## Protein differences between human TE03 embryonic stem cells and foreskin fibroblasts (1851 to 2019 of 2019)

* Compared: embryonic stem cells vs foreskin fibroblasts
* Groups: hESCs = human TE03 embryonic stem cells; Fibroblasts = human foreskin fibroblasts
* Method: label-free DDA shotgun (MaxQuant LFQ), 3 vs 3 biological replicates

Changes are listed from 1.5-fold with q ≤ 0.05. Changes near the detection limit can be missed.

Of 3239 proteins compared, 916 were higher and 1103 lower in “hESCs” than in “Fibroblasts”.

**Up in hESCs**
PCBP2 (Poly(rC)-binding protein 2): 1.6-fold, q=0.005; SF1 (Splicing factor 1): 1.6-fold, q=0.005; TUBG1/TUBG2 (Tubulin gamma-1 chain): 1.6-fold, q=0.03; NSFL1C (NSFL1 cofactor p47): 1.6-fold, q=0.04; PRMT5 (Protein arginine N-methyltransferase 5): 1.6-fold, q=0.02; RBM14 (RNA-binding protein 14): 1.6-fold, q=0.02; RUVBL2 (RuvB-like 2): 1.6-fold, q=0.004; SNRPG/SNRPGP15 (Small nuclear ribonucleoprotein G): 1.6-fold, q=0.02; DCPS (m7GpppX diphosphatase): 1.6-fold, q=0.04; NUDC (Nuclear migration protein nudC): 1.6-fold, q=0.009; MRPS7 (Small ribosomal subunit protein uS7m): 1.6-fold, q=0.03; CGNL1 (Cingulin-like protein 1): 1.6-fold, q=0.03; H1-10 (Histone H1.10): 1.6-fold, q=0.03; SNRPD2 (Small nuclear ribonucleoprotein Sm D2): 1.6-fold, q=0.002.
CNOT1 (CCR4-NOT transcription complex subunit 1): 1.6-fold, q=0.02; LMF1 (Lipase maturation factor 1): 1.6-fold, q=0.04; SNRPE (Small nuclear ribonucleoprotein E): 1.6-fold, q=0.01; UBR4 (E3 ubiquitin-protein ligase UBR4): 1.6-fold, q=0.01; CCT8 (T-complex protein 1 subunit theta): 1.6-fold, q=0.006; PEBP1 (Phosphatidylethanolamine-binding protein 1): 1.6-fold, q=0.003; TOMM40 (Mitochondrial import receptor subunit TOM40 homolog): 1.6-fold, q=0.02; APEX1 (DNA repair nuclease/redox regulator APEX1): 1.6-fold, q=0.003; EFTUD2 (116 kDa U5 small nuclear ribonucleoprotein component): 1.6-fold, q=0.003; SMC3 (Structural maintenance of chromosomes protein 3): 1.6-fold, q=0.02; SUB1 (Activated RNA polymerase II transcriptional coactivator p15): 1.6-fold, q=0.008; PRPF8 (Pre-mRNA-processing-splicing factor 8): 1.6-fold, q=0.002; USP9X/USP9Y (Ubiquitin carboxyl-terminal hydrolase 9X): 1.6-fold, q=0.04; NDUFAB1 (Acyl carrier protein, mitochondrial): 1.6-fold, q=0.02.
XPO1 (Exportin-1): 1.6-fold, q=0.003; CCT4 (T-complex protein 1 subunit delta): 1.6-fold, q=0.005; GLO1 (Lactoylglutathione lyase): 1.6-fold, q=0.01; NELFB (Negative elongation factor B): 1.6-fold, q=0.05; NUDCD2 (NudC domain-containing protein 2): 1.5-fold, q=0.04; CNN3 (Calponin-3): 1.5-fold, q=0.02; BAG6 (Large proline-rich protein BAG6): 1.5-fold, q=0.04; PA2G4 (Proliferation-associated protein 2G4): 1.5-fold, q=0.01; SNRPD3 (Small nuclear ribonucleoprotein Sm D3): 1.5-fold, q=0.009; CCT6A (T-complex protein 1 subunit zeta): 1.5-fold, q=0.01; PPP6C (Serine/threonine-protein phosphatase 6 catalytic subunit): 1.5-fold, q=0.03; SRP19 (Signal recognition particle 19 kDa protein): 1.5-fold, q=0.04; PDAP1 (28 kDa heat- and acid-stable phosphoprotein): 1.5-fold, q=0.05; RSL1D1 (Ribosomal L1 domain-containing protein 1): 1.5-fold, q=0.02.
UBA1 (Ubiquitin-like modifier-activating enzyme 1): 1.5-fold, q=0.002; TCP1 (T-complex protein 1 subunit alpha): 1.5-fold, q=0.02; CKAP5 (Cytoskeleton-associated protein 5): 1.5-fold, q=0.02; PFDN2 (Prefoldin subunit 2): 1.5-fold, q=0.03; CSNK2A2 (Casein kinase II subunit alpha'): 1.5-fold, q=0.04; CSNK2A1/CSNK2A3 (Casein kinase II subunit alpha): 1.5-fold, q=0.009; HACD3 (Very-long-chain (3R)-3-hydroxyacyl-CoA dehydratase 3): 1.5-fold, q=0.02; NHP2 (H/ACA ribonucleoprotein complex subunit 2): 1.5-fold, q=0.04; RPS17 (Small ribosomal subunit protein eS17): 1.5-fold, q=0.02; ACO2 (Aconitate hydratase, mitochondrial): 1.5-fold, q=0.03; PSMB2 (Proteasome subunit beta type-2): 1.5-fold, q=0.03; APRT (Adenine phosphoribosyltransferase): 1.5-fold, q=0.02; HNRNPF (Heterogeneous nuclear ribonucleoprotein F): 1.5-fold, q=0.005.

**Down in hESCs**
ARHGEF7 (Rho guanine nucleotide exchange factor 7): 1.8-fold, q=0.01; RUFY1 (RUN and FYVE domain-containing protein 1): 1.8-fold, q=0.02; IDI1 (Isopentenyl-diphosphate Delta-isomerase 1): 1.8-fold, q=0.02; OPTN (Optineurin): 1.8-fold, q=0.02; HSPA5 (Endoplasmic reticulum chaperone BiP): 1.8-fold, q=0.0004; DYNC1I2 (Cytoplasmic dynein 1 intermediate chain 2): 1.8-fold, q=0.008; EPB41L3 (Band 4.1-like protein 3): 1.8-fold, q=0.04; LAMC1 (Laminin subunit gamma-1): 1.8-fold, q=0.04; DYNC1H1 (Cytoplasmic dynein 1 heavy chain 1): 1.8-fold, q=0.0002; AP2M1 (AP-2 complex subunit mu): 1.8-fold, q=0.001; SLC11A2 (Natural resistance-associated macrophage protein 2): 1.8-fold, q=0.02; AP3S1 (AP-3 complex subunit sigma-1): 1.8-fold, q=0.01.
EPN1 (Epsin-1): 1.8-fold, q=0.02; GORASP2 (Golgi reassembly-stacking protein 2): 1.8-fold, q=0.01; RAB2A (Ras-related protein Rab-2A): 1.8-fold, q=0.002; HSD17B12 (Very-long-chain 3-oxoacyl-CoA reductase): 1.8-fold, q=0.005; ESD (S-formylglutathione hydrolase): 1.8-fold, q=0.005; UGGT1 (UDP-glucose:glycoprotein glucosyltransferase 1): 1.8-fold, q=0.003; NUDCD3 (NudC domain-containing protein 3): 1.8-fold, q=0.03; CAPN1 (Calpain-1 catalytic subunit): 1.8-fold, q=0.001; GNB1 (Guanine nucleotide-binding protein G(I)/G(S)/G(T) subunit beta-1): 1.8-fold, q=0.01; DAD1 (Dolichyl-diphosphooligosaccharide--protein glycosyltransferase subunit DAD1): 1.8-fold, q=0.01; COPE (Coatomer subunit epsilon): 1.8-fold, q=0.002; TAGLN2 (Transgelin-2): 1.8-fold, q=0.003.
MT-CO2 (Cytochrome c oxidase subunit 2): 1.8-fold, q=0.02; NDUFS1 (NADH-ubiquinone oxidoreductase 75 kDa subunit, mitochondrial): 1.8-fold, q=0.009; GOSR2 (Golgi SNAP receptor complex member 2): 1.8-fold, q=0.04; BLVRB (Flavin reductase (NADPH)): 1.8-fold, q=0.003; MRPL9 (Large ribosomal subunit protein bL9m): 1.8-fold, q=0.03; CDC42 (Cell division control protein 42 homolog): 1.8-fold, q=0.002; FSCN1 (Fascin): 1.8-fold, q=0.0005; NCLN (BOS complex subunit NCLN): 1.8-fold, q=0.03; MTPN (Myotrophin): 1.8-fold, q=0.02; IVD (Isovaleryl-CoA dehydrogenase, mitochondrial): 1.8-fold, q=0.02; AP2B1 (AP-2 complex subunit beta): 1.8-fold, q=0.001; IDH2 (Isocitrate dehydrogenase [NADP], mitochondrial): 1.8-fold, q=0.02.
STT3B (Dolichyl-diphosphooligosaccharide--protein glycosyltransferase subunit STT3B): 1.8-fold, q=0.01; SYNE2 (Nesprin-2): 1.8-fold, q=0.02; NDUFA13 (NADH dehydrogenase [ubiquinone] 1 alpha subcomplex subunit 13): 1.8-fold, q=0.03; STT3A (Dolichyl-diphosphooligosaccharide--protein glycosyltransferase subunit STT3A): 1.8-fold, q=0.007; NAPA (Alpha-soluble NSF attachment protein): 1.7-fold, q=0.003; RAB14 (Ras-related protein Rab-14): 1.7-fold, q=0.007; DNPEP (Aspartyl aminopeptidase): 1.7-fold, q=0.009; COPS2 (COP9 signalosome complex subunit 2): 1.7-fold, q=0.03; IARS2 (Isoleucine--tRNA ligase, mitochondrial): 1.7-fold, q=0.05; COX5B (Cytochrome c oxidase subunit 5B, mitochondrial): 1.7-fold, q=0.008; PDCD6IP (Programmed cell death 6-interacting protein): 1.7-fold, q=0.003; COPB2 (Coatomer subunit beta'): 1.7-fold, q=0.001.
BCAP31 (B-cell receptor-associated protein 31): 1.7-fold, q=0.004; SAR1A (Small COPII coat GTPase SAR1A): 1.7-fold, q=0.007; ACP2 (Lysosomal acid phosphatase): 1.7-fold, q=0.02; TMEM167A (Protein kish-A): 1.7-fold, q=0.04; FH (Fumarate hydratase, mitochondrial): 1.7-fold, q=0.02; HERC4 (Probable E3 ubiquitin-protein ligase HERC4): 1.7-fold, q=0.02; UNC45A (Protein unc-45 homolog A): 1.7-fold, q=0.01; FAF2 (FAS-associated factor 2): 1.7-fold, q=0.01; SPCS1 (Signal peptidase complex subunit 1): 1.7-fold, q=0.01; SRM (Spermidine synthase): 1.7-fold, q=0.02; ERP44 (Endoplasmic reticulum resident protein 44): 1.7-fold, q=0.004; TEAD1/TEAD3 (Transcriptional enhancer factor TEF-1): 1.7-fold, q=0.03.
MYO1B (Unconventional myosin-Ib): 1.7-fold, q=0.02; NDUFA8 (NADH dehydrogenase [ubiquinone] 1 alpha subcomplex subunit 8): 1.7-fold, q=0.02; MAVS (Mitochondrial antiviral-signaling protein): 1.7-fold, q=0.03; PKM (Pyruvate kinase PKM): 1.7-fold, q=0.002; CLTC (Clathrin heavy chain 1): 1.7-fold, q=0.0004; COPB1 (Coatomer subunit beta): 1.7-fold, q=0.001; DDOST (Dolichyl-diphosphooligosaccharide--protein glycosyltransferase 48 kDa subunit): 1.7-fold, q=0.01; CNN2 (Calponin-2): 1.7-fold, q=0.01; IQGAP1 (Ras GTPase-activating-like protein IQGAP1): 1.7-fold, q=0.0009; SEC61G (Protein transport protein Sec61 subunit gamma): 1.7-fold, q=0.04; DHRS1 (Dehydrogenase/reductase SDR family member 1): 1.7-fold, q=0.05; PTPN11 (Tyrosine-protein phosphatase non-receptor type 11): 1.7-fold, q=0.04.
SEC11A (Signal peptidase complex catalytic subunit SEC11A): 1.7-fold, q=0.04; FMR1 (Fragile X messenger ribonucleoprotein 1): 1.7-fold, q=0.05; NDUFS3 (NADH dehydrogenase [ubiquinone] iron-sulfur protein 3, mitochondrial): 1.6-fold, q=0.04; KTN1 (Kinectin): 1.6-fold, q=0.004; SH3PXD2B (SH3 and PX domain-containing protein 2B): 1.6-fold, q=0.05; AP3D1 (AP-3 complex subunit delta-1): 1.6-fold, q=0.01; CAPZB (F-actin-capping protein subunit beta): 1.6-fold, q=0.003; DLST (Dihydrolipoyllysine-residue succinyltransferase component of 2-oxoglutarate dehydrogenase complex, mitochondrial): 1.6-fold, q=0.008; RAB3GAP1 (Rab3 GTPase-activating protein catalytic subunit): 1.6-fold, q=0.04; DCTN4 (Dynactin subunit 4): 1.6-fold, q=0.04; TUBA1C (Tubulin alpha-1C chain): 1.6-fold, q=0.004; RAB1A (Ras-related protein Rab-1A): 1.6-fold, q=0.008.
RAB1B (Ras-related protein Rab-1B): 1.6-fold, q=0.02; HARS1 (Histidine--tRNA ligase, cytoplasmic): 1.6-fold, q=0.01; CLIC4 (Chloride intracellular channel protein 4): 1.6-fold, q=0.01; HNRNPUL2 (Heterogeneous nuclear ribonucleoprotein U-like protein 2): 1.6-fold, q=0.009; SNX12 (Sorting nexin-12): 1.6-fold, q=0.01; ICMT (Protein-S-isoprenylcysteine O-methyltransferase): 1.6-fold, q=0.04; NDUFS2 (NADH dehydrogenase [ubiquinone] iron-sulfur protein 2, mitochondrial): 1.6-fold, q=0.04; SPCS3 (Signal peptidase complex subunit 3): 1.6-fold, q=0.03; PRKAR2A (cAMP-dependent protein kinase type II-alpha regulatory subunit): 1.6-fold, q=0.009; PFKL (ATP-dependent 6-phosphofructokinase, liver type): 1.6-fold, q=0.006; ATP2A2 (Sarcoplasmic/endoplasmic reticulum calcium ATPase 2): 1.6-fold, q=0.004; PDCD6 (Programmed cell death protein 6): 1.6-fold, q=0.05.
PDIA6 (Protein disulfide-isomerase A6): 1.6-fold, q=0.002; ALDH18A1 (Delta-1-pyrroline-5-carboxylate synthase): 1.6-fold, q=0.01; GANAB (Neutral alpha-glucosidase AB): 1.6-fold, q=0.003; ERLIN2 (Erlin-2): 1.6-fold, q=0.03; PDIA3 (Protein disulfide-isomerase A3): 1.5-fold, q=0.001; TNKS1BP1 (182 kDa tankyrase-1-binding protein): 1.5-fold, q=0.05; CUTA (Protein CutA): 1.5-fold, q=0.03; EMC4 (ER membrane protein complex subunit 4): 1.5-fold, q=0.04; PPP1CB (Serine/threonine-protein phosphatase PP1-beta catalytic subunit): 1.5-fold, q=0.01; COPS3 (COP9 signalosome complex subunit 3): 1.5-fold, q=0.03; WARS1 (Tryptophan--tRNA ligase, cytoplasmic): 1.5-fold, q=0.01; ADH5 (Alcohol dehydrogenase class-3): 1.5-fold, q=0.03.
VDAC1 (Non-selective voltage-gated ion channel VDAC1): 1.5-fold, q=0.009; PGLS (6-phosphogluconolactonase): 1.5-fold, q=0.03; DYNLL1 (Dynein light chain 1, cytoplasmic): 1.5-fold, q=0.01; SRI (Sorcin): 1.5-fold, q=0.04; ATP6V1G1 (V-type proton ATPase subunit G 1): 1.5-fold, q=0.05; UROD (Uroporphyrinogen decarboxylase): 1.5-fold, q=0.04.